**Proteome of Chlamydomonas reinhardtii cells during the second sampled cycle of free-running constant light (72–90 h) [1-382 of 1146]**

Cultures of the unicellular green alga Chlamydomonas reinhardtii were entrained to 12 h light and 12 h dark cycles, then moved to constant light so that the circadian clock ran freely. Whole-cell protein was collected every six hours from 72 to 90 hours of constant light, covering the second free-running cycle, and quantified by SWATH mass spectrometry. This page pools those time points to show the cells' overall protein content.

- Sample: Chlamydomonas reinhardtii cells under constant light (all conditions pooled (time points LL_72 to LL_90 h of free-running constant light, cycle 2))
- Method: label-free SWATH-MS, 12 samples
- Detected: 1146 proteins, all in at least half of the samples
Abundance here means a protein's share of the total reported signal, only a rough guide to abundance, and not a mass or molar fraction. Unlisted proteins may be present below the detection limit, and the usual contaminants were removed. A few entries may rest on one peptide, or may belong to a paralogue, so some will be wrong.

Rank	Gene	Name	Amount (%)
1	rbcL	Ribulose bisphosphate carboxylase large chain	7.5
2	psbD	Photosystem II D2 protein	4.1
3	EEF1	Elongation factor Tu, chloroplastic	3.2
4	cabII-2	Chlorophyll a-b binding protein, chloroplastic	3.2
5	GAP3	Glyceraldehyde-3-phosphate dehydrogenase	2.8
6	PSBO	Oxygen-evolving enhancer protein 1 of photosystem II	2.6
7	CHLRE_10g436550v5	Uncharacterized protein	2.5
8	CHLRE_17g733350v5	Uncharacterized protein	2.1
9	ca2	Carbonic anhydrase	2
10	atpB	ATP synthase subunit beta, chloroplastic	2
11	CHLRE_02g120150v5	Ribulose bisphosphate carboxylase small subunit	1.8
12	CHLRE_09g392350v5	Glycine-rich RNA-binding protein	1.7
13	PSBQ	Oxygen evolving enhancer protein 3	1.5
14	TUB1	Tubulin beta chain	1.5
15	atpA	ATP synthase subunit alpha, chloroplastic	1.4
16	LhcII-1.3	Chlorophyll a-b binding protein, chloroplastic	1.4
17	CHLRE_05g234550v5	Fructose-bisphosphate aldolase	1.2
18	lhcb5	Chlorophyll a-b binding protein, chloroplastic	1.2
19	psaC	Photosystem I iron-sulfur center	1.2
20	psbB	Photosystem II CP47 reaction center protein	1.1
21	CHLRE_12g550850v5	PsbP domain-containing protein	0.87
22	PsaD	Photosystem I reaction center subunit II, 20 kDa	0.83
23	EFG2	Elongation factor Tu, chloroplastic	0.81
24	PGK1	Phosphoglycerate kinase	0.77
25	PCY1	Plastocyanin	0.77
26	RPP2	Acidic ribosomal protein P2	0.73
27	FEA2	Fe-assimilating protein 2	0.72
28	psbA	Photosystem II protein D1	0.7
29	psbC	Photosystem II CP43 reaction center protein	0.7
30	petA	Cytochrome f	0.7
31	FNR1	Ferredoxin--NADP reductase, chloroplastic	0.69
32	LHCB4	Chlorophyll a-b binding protein, chloroplastic	0.68
33	psaN	Photosystem I reaction center subunit N, chloroplastic	0.67
34	CHLRE_06g250200v5	S-adenosylmethionine synthase	0.62
35	SAH1	Adenosylhomocysteinase	0.62
36	psaA	Photosystem I P700 chlorophyll a apoprotein A1	0.6
37	RPL4	Ribosomal protein L4	0.58
38	HFO4	Histone H4	0.58
39	ANT1	ADP/ATP translocase	0.57
40	RPL13	60S ribosomal protein L13	0.53
41	Lhcb3	Chlorophyll a-b binding protein, chloroplastic	0.53
42	PGH1	Phosphopyruvate hydratase	0.53
43	RB38	38 kDa RNA-binding protein	0.53
44	CHLRE_12g483950v5	Malate dehydrogenase	0.5
45	HSP70B	Heat shock protein 70B	0.49
46	CHLRE_13g568650v5	40S ribosomal protein S3a	0.47
47	CHLRE_06g263250v5	Uncharacterized protein	0.41
48	LIP-36G2	Envelope protein	0.41
49	PRX2	Peroxiredoxin	0.4
50	FTT1	14-3-3 protein	0.38
51	ATP2	ATP synthase subunit beta	0.37
52	IPY1	Inorganic diphosphatase	0.37
53	CHLRE_08g359350v5	Biotin carboxylase	0.34
54	METE	5-methyltetrahydropteroyltriglutamate--homocysteine S-methyltransferase	0.33
55	CYC	Mitochondrial cytochrome c	0.33
56	RPS9	Ribosomal protein S9, component of cytosolic 80S ribosome and 40S small subunit	0.33
57	ATPC	Chloroplast ATP synthase gamma chain	0.33
58	CHLRE_02g097800v5	ABC transporter, multidrug resistance associated protein	0.32
59	CHLRE_16g682300v5	40S ribosomal protein S26	0.32
60	CHLRE_16g675550v5	Peptidylprolyl isomerase	0.31
61	PDI	Protein disulfide-isomerase	0.31
62	CHLRE_02g102250v5	40S ribosomal protein S3	0.31
63	LciC	Low-CO2 inducible protein	0.3
64	RPS11	Ribosomal protein S11	0.29
65	CYN38	Peptidylprolyl isomerase	0.29
66	RPS15a	Ribosomal protein S15a	0.28
67	PRK1	Phosphoribulokinase	0.28
68	RPP0	60S acidic ribosomal protein P0	0.28
69	FAP162	Flagellar associated protein	0.27
70	GBP1	G-strand telomere binding protein 1	0.27
71	CHLRE_02g093650v5	Rieske ferredoxin	0.26
72	RPL3	Ribosomal protein L3	0.26
73	CHLRE_12g537800v5	60S ribosomal protein L7	0.25
74	MDH2	Malate dehydrogenase	0.25
75	RPS8	40S ribosomal protein S8	0.25
76	RPL14	Ribosomal protein L14	0.24
77	CHLRE_13g604650v5	Peptidase M24 domain-containing protein	0.24
78	CHLRE_01g042750v5	Aconitate hydratase, mitochondrial	0.24
79	CAH1	Carbonic anhydrase	0.24
80	RACK1	Receptor of activated protein kinase C 1	0.24
81	CHLRE_06g298650v5	RNA helicase	0.24
82	thioredoxin	Peroxiredoxin	0.23
83	RPL18a	60S ribosomal protein L18a	0.22
84	psaB	Photosystem I P700 chlorophyll a apoprotein A2	0.22
85	CHLRE_12g528000v5	CBS domain-containing protein	0.22
86	HSP70A	Heat shock protein 70A	0.21
87	RPS6	40S ribosomal protein S6	0.2
88	shmt	Serine hydroxymethyltransferase	0.19
89	RPS18	Ribosomal protein S18	0.19
90	CHLRE_12g532550v5	60S ribosomal protein L13a	0.19
91	TUA1	Tubulin alpha chain	0.19
92	RPL10	Ribosomal protein L10	0.19
93	CHLRE_10g432800v5	40S ribosomal protein SA	0.18
94	CHLRE_01g044800v5	Formate C-acetyltransferase	0.18
95	Rca	Rubisco activase	0.18
96	atpF	ATP synthase subunit b, chloroplastic	0.18
97	RPL36	60S ribosomal protein L36	0.18
98	PRPL1	Ribosomal protein	0.18
99	RPL10a	Ribosomal protein	0.18
100	ATPvB	Vacuolar proton pump subunit B	0.18
101	CHLRE_01g039250v5	S5 DRBM domain-containing protein	0.17
102	RPL23	Ribosomal protein L23	0.17
103	TEF14	Thylakoid lumenal protein	0.17
104	erb14	14-3-3 protein	0.17
105	PRPS17	30S ribosomal protein S17, chloroplastic	0.17
106	LhcI-5	Chlorophyll a-b binding protein, chloroplastic	0.17
107	RPL27	60S ribosomal protein L27	0.16
108	RPL6	Ribosomal protein L6	0.16
109	EZY11	UDP-arabinopyranose mutase	0.16
110	RPS4	40S ribosomal protein S4	0.16
111	CHLRE_03g185550v5	Sedoheptulose-1,7-bisphosphatase, chloroplastic	0.16
112	PRPL17	Plastid ribosomal protein L17	0.16
113	CHLRE_02g091100v5	Ribosomal protein L15	0.16
114	CHLRE_02g081050v5	Flagellar associated protein	0.16
115	TEF2	Rhodanese-like Ca-sensing receptor	0.16
116	FTSH1	Membrane AAA-metalloprotease	0.15
117	LhcI-1	Chlorophyll a-b binding protein, chloroplastic	0.15
118	CHLRE_16g660150v5	Ribosomal_S10 domain-containing protein	0.15
119	CHLRE_09g407700v5	Uncharacterized protein	0.14
120	UGD2	UDP-glucose 6-dehydrogenase	0.14
121	CHLRE_02g081250v5	Uncharacterized protein	0.14
122	CHLRE_06g294950v5	Uncharacterized protein	0.14
123	PRPL13	Plastid ribosomal protein L13	0.14
124	TRK1	Transketolase	0.14
125	RPL9	Ribosomal protein L9	0.14
126	RPL35	Ribosomal protein L35	0.14
127	RPL11	Ribosomal protein L11	0.14
128	ASA2	Mitochondrial F1F0 ATP synthase associated 45.5 kDa protein	0.14
129	PETO	Cytochrome b6f complex subunit V	0.13
130	CHLRE_06g290950v5	Ribosomal_S7 domain-containing protein	0.13
131	PRPS5	Plastid ribosomal protein S5	0.13
132	UAP56	Subunit of exon junction complex	0.13
133	CHLRE_04g231222v5	SRCR domain-containing protein	0.13
134	CHLRE_08g380250v5	CP12 domain-containing protein	0.13
135	CHLRE_09g416350v5	Nucleosome assembly protein	0.13
136	PSAF		0.13
137	NADP-mdh	Malate dehydrogenase (NADP(+))	0.12
138	GLN2	Glutamine synthetase	0.12
139	RPS29	Ribosomal protein S29	0.12
140	RPL5	Ribosomal protein L5	0.12
141	RPS27a	Ribosomal protein S27a	0.12
142	LHCBM6	Chlorophyll a-b binding protein, chloroplastic	0.12
143	RPS16	30S ribosomal protein S9, chloroplastic	0.12
144	RPS27-A	40S ribosomal protein S27	0.11
145	RPL18	Ribosomal protein L18	0.11
146	PSAE	Photosystem I 8.1 kDa reaction center subunit IV	0.11
147	RPS14	Ribosomal protein S14	0.11
148	ACS3	Acetyl-coenzyme A synthetase	0.11
149	rpl2	Large ribosomal subunit protein uL2c	0.11
150	CYN19-2	Peptidyl-prolyl cis-trans isomerase	0.11
151	RPS13	Ribosomal protein S13	0.11
152	CHLRE_01g010400v5	Uncharacterized protein	0.11
153	CHLRE_02g080600v5	Uncharacterized protein	0.11
154	RPL12	Ribosomal protein L12	0.11
155	CHLRE_01g002500v5	Uncharacterized protein	0.1
156	QCR1	Ubiquinol:cytochrome c oxidoreductase 50 kDa core 1 subunit	0.1
157	CHLRE_03g193750v5	Aminomethyltransferase	0.1
158	CYN20-3	Peptidyl-prolyl cis-trans isomerase	0.1
159	PHOA	Alpha-1,4 glucan phosphorylase	0.099
160	CHLRE_02g099850v5	Pyruvate dehydrogenase E1 component subunit alpha	0.099
161	RPL27a	Ribosomal protein L27a	0.098
162	CAT1	Catalase	0.098
163	TEF7	Uncharacterized protein	0.097
164	ASA4	Mitochondrial F1F0 ATP synthase associated 31.2 kDa protein	0.095
165	CHLRE_07g325736v5	PAP_fibrillin domain-containing protein	0.093
166	IDA5	Actin	0.092
167	CHLRE_06g258800v5	Pherophorin domain-containing protein	0.091
168	CHLRE_03g146187v5	N-acetyl-gamma-glutamyl-phosphate reductase	0.09
169	PRPS16	Plastid ribosomal protein S16	0.089
170	NOP1	Nucleolar protein, component of C/D snoRNPs	0.088
171	RPL35a	Ribosomal protein L35a	0.088
172	CHLRE_06g278135v5	Ribosomal protein L21	0.088
173	CHLRE_12g535851v5	Ribosomal_L2_C domain-containing protein	0.087
174	CGE1	GrpE protein homolog	0.087
175	PHOB	Alpha-1,4 glucan phosphorylase	0.087
176	CHLRE_12g498500v5	PDZ domain-containing protein	0.087
177	CHLRE_10g427700v5	RNA helicase	0.087
178	ASA3	Mitochondrial F1F0 ATP synthase associated 36.3 kDa protein	0.085
179	RPL19	Ribosomal protein L19	0.085
180	SMT1	Methyltransferase	0.085
181	CHLRE_06g278255v5	Uncharacterized protein	0.082
182	CHLRE_01g050950v5	Geranylgeranyl reductase	0.081
183	VIPP1	Chloroplast vesicle-inducing protein in plastids 1	0.08
184	LhcI-4	Chlorophyll a-b binding protein, chloroplastic	0.079
185	LEU1S	Isopropylmalate dehydratase, small subunit	0.078
186	CHLRE_43g760497v5	Clp R domain-containing protein	0.077
187	ASSD1	Aspartate-semialdehyde dehydrogenase	0.076
188	CPN60B2	Chaperonin 60B2	0.076
189	RPS19	Ribosomal protein S19	0.075
190	CHLI1	Mg-protoporphyrin IX chelatase	0.074
191	CHLRE_01g031100v5	PDZ domain-containing protein	0.074
192	ASA7	Mitochondrial F1F0 ATP synthase associated 19.5 kDa protein	0.074
193	FTSH2	Membrane AAA-metalloprotease	0.074
194	ICL1	Isocitrate lyase	0.074
195	CHLRE_03g158900v5	Dihydrolipoamide acetyltransferase component of pyruvate dehydrogenase complex	0.073
196	PRPL18	Plastid ribosomal protein L18	0.073
197	FBP1	D-fructose-1,6-bisphosphate 1-phosphohydrolase	0.073
198	CHLRE_01g005150v5	Serine glyoxylate aminotransferase	0.073
199	ATPvE	Vacuolar ATP synthase subunit E	0.072
200	FOX1	Ferroxidase-like protein	0.072
201	cyc1	Cytochrome c1	0.072
202	ATP3	F1F0 ATP synthase gamma subunit	0.072
203	apx1	L-ascorbate peroxidase	0.072
204	EFTS	Elongation factor Ts, mitochondrial	0.07
205	AAI1	Acetohydroxy-acid reductoisomerase	0.07
206	AAD1	Acetohydroxyacid dehydratase	0.069
207	PURA	Adenylosuccinate synthetase, chloroplastic	0.069
208	RPL26	Ribosomal protein L26	0.069
209	CYN19-3	Peptidyl-prolyl cis-trans isomerase	0.069
210	RPL23a	Ribosomal protein L23a	0.069
211	Pmp1	LciB	0.068
212	DPA1	LL-diaminopimelate aminotransferase	0.068
213	CHLRE_17g721500v5	Starch synthase, chloroplastic/amyloplastic	0.067
214	CHLRE_16g672650v5	Mitochondrial substrate carrier protein	0.067
215	h43	Fe-assimilating protein 1	0.067
216	PETC	Rieske iron-sulfur subunit of the cytochrome b6f complex, chloroplast	0.066
217	CHLRE_01g034400v5	Glucosamine_iso domain-containing protein	0.065
218	CHLRE_04g214500v5	Isocitrate dehydrogenase	0.065
219	CHLRE_07g344400v5	Phosphoglycerate dehydrogenase	0.065
220	CHLRE_06g279400v5	Carboxypeptidase	0.064
221	CHLRE_08g358562v5	20 kDa chaperonin, chloroplastic	0.063
222	CHLRE_11g467617v5	Uncharacterized protein	0.063
223	ADK3	Adenylate kinase	0.063
224	CHLRE_12g556050v5	50S ribosomal protein L9, chloroplastic	0.062
225	CHLRE_03g149100v5	Citrate synthase	0.062
226	CHLRE_05g237450v5	Ribosom_S30AE_C domain-containing protein	0.061
227	FSD1	Superoxide dismutase	0.061
228	ASA1	Mitochondrial F1F0 ATP synthase associated 60.6 kDa protein	0.06
229	ATP5	Mitochondrial ATP synthase subunit 5, OSCP subunit	0.06
230	S1	Plastid ribosomal protein S1	0.06
231	MPPA2	Mitochondrial processing peptidase alpha subunit	0.06
232	CHLRE_01g005050v5	Golgi apparatus protein 1	0.06
233	CHLRE_06g269050v5	NAD(P)-bd_dom domain-containing protein	0.059
234	GCSL	Dihydrolipoyl dehydrogenase	0.059
235	CHLRE_10g433600v5	Methylenetetrahydrofolate reductase	0.059
236	MS1	Malate synthase	0.058
237	Lhca1	Chlorophyll a-b binding protein, chloroplastic	0.058
238	CHLRE_12g495850v5	3-oxoacyl-[acyl-carrier-protein] reductase	0.057
239	CHLRE_03g204601v5	Adenosine kinase	0.057
240	LHCA9	Chlorophyll a-b binding protein, chloroplastic	0.057
241	cox2b	Cytochrome c oxidase subunit II	0.057
242	LhcII-4	Chlorophyll a-b binding protein, chloroplastic	0.056
243	CHLRE_07g325400v5	3-isopropylmalate dehydrogenase	0.056
244	CHLRE_14g612450v5	Ribosomal_L18e/L15P domain-containing protein	0.055
245	SPS1p	thermospermine synthase	0.055
246	RPL24	Ribosomal protein L24	0.053
247	CHLRE_17g706600v5	Uncharacterized protein	0.052
248	tufA	Elongation factor Tu, chloroplastic	0.052
249	CHLRE_06g272050v5	Phosphoglycerate mutase (2,3-diphosphoglycerate-independent)	0.051
250	RPS7	40S ribosomal protein S7	0.05
251	CHLRE_12g551800v5	Nudix hydrolase domain-containing protein	0.05
252	CHLRE_01g048150v5	TNase-like domain-containing protein	0.05
253	BCC1	Biotin carboxyl carrier protein of acetyl-CoA carboxylase	0.049
254	LHCSR1	Light-harvesting complex stress-related protein 1, chloroplastic	0.049
255	TEF3	Predicted protein	0.049
256	CHLRE_12g532100v5	Uncharacterized protein	0.049
257	TIM	Chloroplast triosephosphate isomerase	0.049
258	CHLRE_12g519100v5	Acetyl-CoA carboxytransferase	0.049
259	CHLRE_09g404000v5	Thylakoid lumenal 17.4 kDa protein, chloroplastic	0.047
260	CHLRE_12g485150v5	Glyceraldehyde-3-phosphate dehydrogenase	0.046
261	CHLRE_01g039300v5	Polyadenylate-binding protein	0.046
262	CHLRE_12g529651v5	60S ribosomal protein L7a	0.045
263	CHLRE_10g423500v5	heme oxygenase (biliverdin-producing)	0.045
264	CHLRE_02g113200v5	Glutamine synthetase	0.045
265	cnapl	Chloroplast nucleosome assembly protein-like	0.044
266	AST1	Aspartate aminotransferase	0.043
267	CHLRE_02g090850v5	Clp R domain-containing protein	0.043
268	CHLRE_16g680700v5	Uncharacterized protein	0.043
269	PDI2	Protein disulfide-isomerase	0.043
270	RAN1	GTP-binding nuclear protein	0.042
271	ATPvA1	H(+)-transporting two-sector ATPase	0.042
272	CHLRE_06g278210v5	Phosphoglucomutase (alpha-D-glucose-1,6-bisphosphate-dependent)	0.041
273	EZY22	NAD-dependent epimerase/dehydratase	0.041
274	CHLRE_03g158750v5	RNA helicase	0.041
275	NUOA9	NADH:ubiquinone oxidoreductase 39 kDa subunit	0.041
276	HSP90B	Heat shock protein 90B	0.041
277	PSRP-3	Plastid-specific ribosomal protein 3	0.04
278	LHCA2	Chlorophyll a-b binding protein, chloroplastic	0.04
279	ATPvG	V-type proton ATPase subunit G	0.04
280	NUO9	NADH:ubiquinone oxidoreductase ND9 subunit	0.039
281	CHLRE_17g734900v5	Carboxypeptidase	0.039
282	risp	Cytochrome b-c1 complex subunit Rieske, mitochondrial	0.038
283	CHLRE_11g467578v5	Ribosomal_L28e domain-containing protein	0.038
284	ATP4	Mitochondrial F1F0 ATP synthase, delta subunit	0.037
285	CHLRE_01g021251v5	argininosuccinate lyase	0.037
286	AGS1	Citrulline--aspartate ligase	0.037
287	CHLRE_07g341550v5	p23 co-chaperone of HSP90 system	0.037
288	ACP2	Acyl carrier protein	0.037
289	CRT2	Calreticulin	0.037
290	CHLRE_05g247950v5	Uncharacterized protein	0.036
291	PGI1	Glucose-6-phosphate isomerase	0.036
292	CHLRE_05g233900v5	L-ascorbate peroxidase	0.036
293	CHLRE_03g193800v5	Asparagine--tRNA ligase	0.036
294	MRPL29	Mitochondrial ribosomal protein L29	0.036
295	EZY10	Adrenodoxin reductase	0.036
296	CHLRE_06g285401v5	Uncharacterized protein	0.036
297	FKB16-3	Peptidylprolyl isomerase	0.036
298	COX12	Mitochondrial cytochrome c oxidase subunit	0.035
299	CHLRE_09g394436v5	H(+)-exporting diphosphatase	0.035
300	PRPL28	Plastid ribosomal protein L28	0.035
301	CHLRE_07g321400v5	Uncharacterized protein	0.035
302	SNE1	Sugar nucleotide epimerase	0.035
303	NOP10	Nucleolar protein 10	0.034
304	GAD1	UDP-glucuronate decarboxylase	0.034
305	PST1	Phosphoserine aminotransferase	0.034
306	CHLRE_13g567950v5	Glucose-1-phosphate adenylyltransferase	0.034
307	AAT1	Alanine transaminase	0.034
308	VFL2	Centrin	0.034
309	CHLRE_16g690431v5	FAD-binding domain-containing protein	0.034
310	RPL30	Ribosomal protein L30	0.033
311	CHLRE_03g152150v5	C2H2-type domain-containing protein	0.033
312	CHLRE_01g001100v5	Uncharacterized protein	0.033
313	ALAD	Delta-aminolevulinic acid dehydratase	0.033
314	CPN23	Chaperonin 23	0.033
315	PSBP3	OEE2-like protein of thylakoid lumen	0.033
316	CHLRE_09g393200v5	Uncharacterized protein	0.033
317	PRPL31	50S ribosomal protein L31	0.033
318	CYN20-1	Peptidyl-prolyl cis-trans isomerase	0.032
319	CHLRE_02g142206v5	Uncharacterized protein	0.031
320	CHLRE_05g241950v5	Voltage-dependent anion-selective channel protein	0.031
321	CHLRE_06g273700v5	Photosystem II stability/assembly factor	0.03
322	CHLRE_09g388726v5	Crossover junction endonuclease MUS81-like HHH domain-containing protein	0.03
323	CHLRE_16g688050v5	Uncharacterized protein	0.03
324	RPL17	Ribosomal protein L17	0.03
325	CHLRE_06g293950v5	Serine hydroxymethyltransferase	0.03
326	HDS1	1-hydroxy-2-methyl-2-(E)-butenyl 4-diphosphate synthase	0.029
327	Arl3	ADP ribosylation factor-like 3	0.029
328	RPL22	Ribosomal protein L22	0.029
329	CHLRE_09g396100v5	DUF3707 domain-containing protein	0.029
330	CIS1	Citrate synthase	0.029
331	RPS30	40S ribosomal protein S30	0.029
332	GUA1	Glutamine amidotransferase	0.029
333	CHLRE_11g477950v5	ADP-ribosylglycohydrolase	0.028
334	HTR41	Histone H3	0.028
335	HSP90A	Heat shock protein 90A	0.028
336	FAP	Fatty acid photodecarboxylase, chloroplastic	0.028
337	CHLRE_14g615000v5	Peptide-methionine (R)-S-oxide reductase	0.028
338	OGD2	Dihydrolipoyllysine-residue succinyltransferase	0.028
339	FKB12	Peptidylprolyl isomerase	0.028
340	RPE1	Ribulose-phosphate 3-epimerase	0.027
341	PRPL3	Plastid ribosomal protein L3	0.027
342	CHLRE_02g084000v5	Uncharacterized protein	0.027
343	MSD1	Superoxide dismutase	0.027
344	PRPL19	Plastid ribosomal protein L19	0.026
345	CHLRE_02g119550v5	Uncharacterized protein	0.026
346	CHLRE_01g061077v5	Uncharacterized protein	0.026
347	AST3	Aspartate aminotransferase	0.026
348	CHLRE_06g258700v5	Pyruvate carboxylase	0.026
349	PETF	Ferredoxin	0.026
350	EIF5A	Eukaryotic translation initiation factor 5A	0.026
351	CHLRE_16g655150v5	Uncharacterized protein	0.026
352	CHLRE_09g401886v5	L-ascorbate peroxidase	0.026
353	CHLRE_11g481450v5	ATP synthase subunit b', chloroplastic	0.026
354	CHLRE_17g696250v5	MI domain-containing protein	0.026
355	CHLRE_16g677000v5	Uncharacterized protein	0.026
356	CMPS1	Carbamoyl phosphate synthase, small subunit	0.025
357	CHLRE_03g200250v5	Uncharacterized protein	0.025
358	TEF4	Rhodanese-like protein	0.025
359	CHLRE_13g572900v5	Oligopeptidase A	0.025
360	rps3	Small ribosomal subunit protein uS3c	0.025
361	CHLRE_15g635600v5	NAC-A/B domain-containing protein	0.025
362	CHLRE_01g054850v5	Uncharacterized protein	0.025
363	CHLRE_10g447100v5	Mitochondrial glycoprotein	0.025
364	CHLRE_12g510450v5	40S ribosomal protein S28	0.025
365	CHLRE_17g724200v5	Lupus La protein	0.025
366	RPI1	Ribose-5-phosphate isomerase	0.024
367	CHLRE_09g396500v5	Sucrose phosphatase-like domain-containing protein	0.024
368	PYK1	Pyruvate kinase	0.024
369	PRPL4	Plastid ribosomal protein L4	0.024
370	CHLRE_03g145747v5	Chorismate synthase	0.023
371	CHLRE_03g172000v5	3-oxoacyl-[acyl-carrier-protein] reductase	0.023
372	CHLRE_03g203850v5	Sulfate adenylyltransferase	0.023
373	CDC48	Flagellar associated protein	0.023
374	COX4	Mitochondrial cytochrome c oxidase subunit 4, 13 kD	0.023
375	GRX2	Glutaredoxin, CPYC type	0.023
376	CHLRE_03g145507v5	Uncharacterized protein	0.023
377	CITRX	Thioredoxin-related protein CITRX	0.022
378	CHLRE_15g643550v5	SOR_SNZ domain-containing protein	0.022
379	Nab1	Nucleic acid binding protein	0.022
380	EIF4E	Eukaryotic initiation factor	0.022
381	CHLRE_06g274650v5	NAD(P)-binding domain-containing protein	0.022
382	RPS24	40S ribosomal protein S24	0.022

The photosynthetic machinery dominates the top of the list: the Rubisco large and small subunits, photosystem II core and oxygen-evolving proteins, light-harvesting chlorophyll a/b binding proteins and the chloroplast ATP synthase. Carbonic anhydrase also ranks high, along with Calvin cycle and glycolytic enzymes such as glyceraldehyde-3-phosphate dehydrogenase, phosphoglycerate kinase and fructose-bisphosphate aldolase. The 12 pooled samples come from three cultures, each sampled at four time points, so they are not 12 independent replicates.